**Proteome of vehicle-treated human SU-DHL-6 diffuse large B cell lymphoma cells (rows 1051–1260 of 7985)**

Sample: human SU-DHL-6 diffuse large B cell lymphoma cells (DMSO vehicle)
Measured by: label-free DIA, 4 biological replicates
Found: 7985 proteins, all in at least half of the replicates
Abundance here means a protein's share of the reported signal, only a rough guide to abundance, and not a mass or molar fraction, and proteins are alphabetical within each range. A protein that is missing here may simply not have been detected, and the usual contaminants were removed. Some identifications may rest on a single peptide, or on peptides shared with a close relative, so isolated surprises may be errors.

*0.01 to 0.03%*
Gene	Accession	Name
ABCB7	O75027	Iron-sulfur clusters transporter ABCB7, mitochondrial
ACIN1	Q9UKV3	Apoptotic chromatin condensation inducer in the nucleus
ACO1	P21399	Cytoplasmic aconitate hydratase
ACO2	Q99798	Aconitate hydratase, mitochondrial
ACTA1	P68133	Actin, alpha skeletal muscle
ADAM10	O14672	Disintegrin and metalloproteinase domain-containing protein 10
ADK	P55263	Adenosine kinase
ADSS2	P30520	Adenylosuccinate synthetase isozyme 2
AIMP1	Q12904	Aminoacyl tRNA synthase complex-interacting multifunctional protein 1
AP2M1	Q96CW1	AP-2 complex subunit mu
APBB1IP	Q7Z5R6	Amyloid beta A4 precursor protein-binding family B member 1-interacting protein
APOE	P02649	Apolipoprotein E
ARL6IP5	O75915	PRA1 family protein 3
ARPC5L	Q9BPX5	Actin-related protein 2/3 complex subunit 5-like protein
ATF1	P18846	Cyclic AMP-dependent transcription factor ATF-1
ATL3	Q6DD88	Atlastin-3
ATP6V1B2	P21281	V-type proton ATPase subunit B, brain isoform
ATP6V1G1	O75348	V-type proton ATPase subunit G 1
BRIX1	Q8TDN6	Ribosome biogenesis protein BRX1 homolog
BTK	Q06187	Tyrosine-protein kinase BTK
C1D	Q13901	Nuclear nucleic acid-binding protein C1D
CALM1/CALM2/CALM3	P0DP23	Calmodulin-1
CAPNS1	P04632	Calpain small subunit 1
CCDC47	Q96A33	PAT complex subunit CCDC47
CD47	Q08722	Leukocyte surface antigen CD47
CD53	P19397	Leukocyte surface antigen CD53
CD72	P21854	B-cell differentiation antigen CD72
CDV3	Q9UKY7	Protein CDV3 homolog
CELF1	Q92879	CUGBP Elav-like family member 1
CEP43	O95684	Centrosomal protein 43
CERS6	Q6ZMG9	Ceramide synthase 6
CHMP4B	Q9H444	Charged multivesicular body protein 4b
CKAP5	Q14008	Cytoskeleton-associated protein 5
CLINT1	Q14677	Clathrin interactor 1
CNN2	Q99439	Calponin-2
COPS2	P61201	COP9 signalosome complex subunit 2
CORO1B	Q9BR76	Coronin-1B
COX5A	P20674	Cytochrome c oxidase subunit 5A, mitochondrial
CPSF7	Q8N684	Cleavage and polyadenylation specificity factor subunit 7
CSNK2A2	P19784	Casein kinase II subunit alpha'
CTNNBL1	Q8WYA6	Beta-catenin-like protein 1
CTPS2	Q9NRF8	CTP synthase 2
CYB5B	O43169	Cytochrome b5 type B
CYB5R3	P00387	NADH-cytochrome b5 reductase 3
DCTN1	Q14203	Dynactin subunit 1
DCTPP1	Q9H773	dCTP pyrophosphatase 1
DDX1	Q92499	ATP-dependent RNA helicase DDX1
DDX39B	Q13838	Spliceosome RNA helicase DDX39B
DECR1	Q16698	2,4-dienoyl-CoA reductase [(3E)-enoyl-CoA-producing], mitochondrial
DIABLO	Q9NR28	Diablo IAP-binding mitochondrial protein
DKC1	O60832	H/ACA ribonucleoprotein complex subunit DKC1
DNAJB11	Q9UBS4	DnaJ homolog subfamily B member 11
DNAJC9	Q8WXX5	DnaJ homolog subfamily C member 9
DNM2	P50570	Dynamin-2
DNPEP	Q9ULA0	Aspartyl aminopeptidase
DNTT	P04053	DNA nucleotidylexotransferase
EIF2B1	Q14232	Translation initiation factor eIF2B subunit alpha
EIF5	P55010	Eukaryotic translation initiation factor 5
ETF1	P62495	Eukaryotic peptide chain release factor subunit 1
FKBP5	Q13451	Peptidyl-prolyl cis-trans isomerase FKBP5
FLOT2	Q14254	Flotillin-2
GABARAP	O95166	Gamma-aminobutyric acid receptor-associated protein
GCLC	P48506	Glutamate--cysteine ligase catalytic subunit
GINS1	Q14691	DNA replication complex GINS protein PSF1
GLG1	Q92896	Golgi apparatus protein 1
GLOD4	Q9HC38	Glyoxalase domain-containing protein 4
GRPEL1	Q9HAV7	GrpE protein homolog 1, mitochondrial
GRSF1	Q12849	G-rich sequence factor 1
GSR	P00390	Glutathione reductase, mitochondrial
GTF2B	Q00403	Transcription initiation factor IIB
GTPBP4	Q9BZE4	GTP-binding protein 4
HARS2	P49590	Histidine--tRNA ligase, mitochondrial
HDLBP	Q00341	Vigilin
HK2	P52789	Hexokinase-2
HMGB3	O15347	High mobility group protein B3
HMGCS1	Q01581	Hydroxymethylglutaryl-CoA synthase, cytoplasmic
HMGN5	P82970	High mobility group nucleosome-binding domain-containing protein 5
IDH3A	P50213	Isocitrate dehydrogenase [NAD] subunit alpha, mitochondrial
IDH3B	O43837	Isocitrate dehydrogenase [NAD] subunit beta, mitochondrial
IFI16	Q16666	Gamma-interferon-inducible protein 16
IKZF1	Q13422	DNA-binding protein Ikaros
ILKAP	Q9H0C8	Integrin-linked kinase-associated serine/threonine phosphatase 2C
IMPDH1	P20839	Inosine-5'-monophosphate dehydrogenase 1
KIF11	P52732	Kinesin-like protein KIF11
KIN	O60870	DNA/RNA-binding protein KIN17
KRAS	P01116	GTPase KRas
LAPTM5	Q13571	Lysosomal-associated transmembrane protein 5
LMAN2	Q12907	Vesicular integral-membrane protein VIP36
LONP1	P36776	Lon protease homolog, mitochondrial
LRBA	P50851	Lipopolysaccharide-responsive and beige-like anchor protein
LRRFIP1	Q32MZ4	Leucine-rich repeat flightless-interacting protein 1
LSM4	Q9Y4Z0	U6 snRNA-associated Sm-like protein LSm4
LSM6	P62312	U6 snRNA-associated Sm-like protein LSm6
LSM8	O95777	U6 snRNA-associated Sm-like protein LSm8
M6PR	P20645	Cation-dependent mannose-6-phosphate receptor
MAP2K3	P46734	Dual specificity mitogen-activated protein kinase kinase 3
MAP4	P27816	Microtubule-associated protein 4
METAP1	P53582	Methionine aminopeptidase 1
MFAP3	P55082	Microfibril-associated glycoprotein 3
MRPS28	Q9Y2Q9	Small ribosomal subunit protein bS1m
MYADM	Q96S97	Myeloid-associated differentiation marker
MYBBP1A	Q9BQG0	Myb-binding protein 1A
MYO18A	Q92614	Unconventional myosin-XVIIIa
NAT10	Q9H0A0	RNA cytidine acetyltransferase
NCAPD2	Q15021	Condensin complex subunit 1
NCAPG	Q9BPX3	Condensin complex subunit 3
NDUFA10	O95299	NADH dehydrogenase [ubiquinone] 1 alpha subcomplex subunit 10, mitochondrial
NDUFS7	O75251	NADH dehydrogenase [ubiquinone] iron-sulfur protein 7, mitochondrial
NEDD8	Q15843	Ubiquitin-like protein NEDD8
NMT1	P30419	Glycylpeptide N-tetradecanoyltransferase 1
NSRP1	Q9H0G5	Nuclear speckle splicing regulatory protein 1
NSUN2	Q08J23	RNA cytosine C(5)-methyltransferase NSUN2
NUDT1	P36639	Oxidized purine nucleoside triphosphate hydrolase
NUF2	Q9BZD4	Kinetochore protein Nuf2
NUP50	Q9UKX7	Nuclear pore complex protein Nup50
NUP54	Q7Z3B4	Nucleoporin p54
NUP62	P37198	Nuclear pore glycoprotein p62
ODF2	Q5BJF6	Outer dense fiber protein 2
OSTF1	Q92882	Osteoclast-stimulating factor 1
PACS1	Q6VY07	Phosphofurin acidic cluster sorting protein 1
PAIP2	Q9BPZ3	Polyadenylate-binding protein-interacting protein 2
PDAP1	Q13442	28 kDa heat- and acid-stable phosphoprotein
PDCD5	O14737	Programmed cell death protein 5
PDHB	P11177	Pyruvate dehydrogenase E1 component subunit beta, mitochondrial
PFKM	P08237	ATP-dependent 6-phosphofructokinase, muscle type
PGAM5	Q96HS1	Serine/threonine-protein phosphatase PGAM5, mitochondrial
PGM1	P36871	Phosphoglucomutase-1
PIN1	Q13526	Peptidyl-prolyl cis-trans isomerase NIMA-interacting 1
PITPNA	Q00169	Phosphatidylinositol transfer protein alpha isoform
PITPNB	P48739	Phosphatidylinositol transfer protein beta isoform
PLPBP	O94903	Pyridoxal phosphate homeostasis protein
PNPT1	Q8TCS8	Polyribonucleotide nucleotidyltransferase 1, mitochondrial
POLE3	Q9NRF9	DNA polymerase epsilon subunit 3
PPIL1	Q9Y3C6	Peptidyl-prolyl cis-trans isomerase-like 1
PPP1CC	P36873	Serine/threonine-protein phosphatase PP1-gamma catalytic subunit
PPP4R3A	Q6IN85	Serine/threonine-protein phosphatase 4 regulatory subunit 3A
PQBP1	O60828	Polyglutamine-binding protein 1
PRPF3	O43395	U4/U6 small nuclear ribonucleoprotein Prp3
PRPF4	O43172	U4/U6 small nuclear ribonucleoprotein Prp4
PRPF6	O94906	Pre-mRNA-processing factor 6
PRRC2C	Q9Y520	Protein PRRC2C
PSMD14	O00487	26S proteasome non-ATPase regulatory subunit 14
PSMG1	O95456	Proteasome assembly chaperone 1
PSPC1	Q8WXF1	Paraspeckle component 1
PTPN11	Q06124	Tyrosine-protein phosphatase non-receptor type 11
PUF60	Q9UHX1	Poly(U)-binding-splicing factor PUF60
PYM1	Q9BRP8	Partner of Y14 and mago
RAB21	Q9UL25	Ras-related protein Rab-21
RAB35	Q15286	Ras-related protein Rab-35
RAB6A	P20340	Ras-related protein Rab-6A
RALA	P11233	Ras-related protein Ral-A
RANBP2	P49792	E3 SUMO-protein ligase RanBP2
RB1	P06400	Retinoblastoma-associated protein
RBM17	Q96I25	Splicing factor 45
RBM25	P49756	RNA-binding protein 25
RNASEH2B	Q5TBB1	Ribonuclease H2 subunit B
RPL36AL	Q969Q0	Ribosomal protein eL42-like
RPRD1B	Q9NQG5	Regulation of nuclear pre-mRNA domain-containing protein 1B
RSU1	Q15404	Ras suppressor protein 1
RTCB	Q9Y3I0	RNA-splicing ligase RtcB homolog
RUFY1	Q96T51	RUN and FYVE domain-containing protein 1
SBDS	Q9Y3A5	Ribosome maturation protein SBDS
SCAF4	O95104	SR-related and CTD-associated factor 4
SCP2	P22307	Sterol carrier protein 2
SERINC1	Q9NRX5	Serine incorporator 1
SERPINH1	P50454	Serpin H1
SFXN1	Q9H9B4	Sideroflexin-1
SGTA	O43765	Small glutamine-rich tetratricopeptide repeat-containing protein alpha
SLC1A5	Q15758	Neutral amino acid transporter B(0)
SLC43A3	Q8NBI5	Equilibrative nucleobase transporter 1
SMARCE1	Q969G3	SWI/SNF-related matrix-associated actin-dependent regulator of chromatin subfamily E member 1
SNAP23	O00161	Synaptosomal-associated protein 23
SNX2	O60749	Sorting nexin-2
SPCS3	P61009	Signal peptidase complex subunit 3
SQSTM1	Q13501	Sequestosome-1
SRP54	P61011	Signal recognition particle subunit SRP54
SRP68	Q9UHB9	Signal recognition particle subunit SRP68
SSR4	P51571	Translocon-associated protein subunit delta
STOML2	Q9UJZ1	Stomatin-like protein 2, mitochondrial
STRBP	Q96SI9	Spermatid perinuclear RNA-binding protein
STUB1	Q9UNE7	E3 ubiquitin-protein ligase CHIP
SUCLG1	P53597	Succinate--CoA ligase [ADP/GDP-forming] subunit alpha, mitochondrial
TIAL1	Q01085	Nucleolysin TIAR
TMED5	Q9Y3A6	Transmembrane emp24 domain-containing protein 5
TMED9	Q9BVK6	Transmembrane emp24 domain-containing protein 9
TPD52	P55327	Tumor protein D52
TRAPPC13	A5PLN9	Trafficking protein particle complex subunit 13
TRRAP	Q9Y4A5	Transformation/transcription domain-associated protein
TXNRD1	Q16881	Thioredoxin reductase 1, cytoplasmic
U2SURP	O15042	U2 snRNP-associated SURP motif-containing protein
UBA7	P41226	Ubiquitin-like modifier-activating enzyme 7
UBE2L6	O14933	Ubiquitin/ISG15-conjugating enzyme E2 L6
UBE2S	Q16763	Ubiquitin-conjugating enzyme E2 S
UBTF	P17480	Nucleolar transcription factor 1
UFC1	Q9Y3C8	Ubiquitin-fold modifier-conjugating enzyme 1
USP11	P51784	Ubiquitin carboxyl-terminal hydrolase 11
VAPB	O95292	Vesicle-associated membrane protein-associated protein B/C
VLDLR	P98155	Very low-density lipoprotein receptor
VPREB3	Q9UKI3	Pre-B lymphocyte protein 3
VPS4B	O75351	Vacuolar protein sorting-associated protein 4B
VTA1	Q9NP79	Vacuolar protein sorting-associated protein VTA1 homolog
WDR12	Q9GZL7	Ribosome biogenesis protein WDR12
WIPF1	O43516	WAS/WASL-interacting protein family member 1
XPO5	Q9HAV4	Exportin-5
XRN2	Q9H0D6	5'-3' exoribonuclease 2
YEATS2	Q9ULM3	YEATS domain-containing protein 2
YKT6	O15498	Synaptobrevin homolog YKT6
YTHDF2	Q9Y5A9	YTH domain-containing family protein 2
ZNF207	O43670	BUB3-interacting and GLEBS motif-containing protein ZNF207
ZWINT	O95229	Outer kinetochore KNL1 complex subunit ZWINT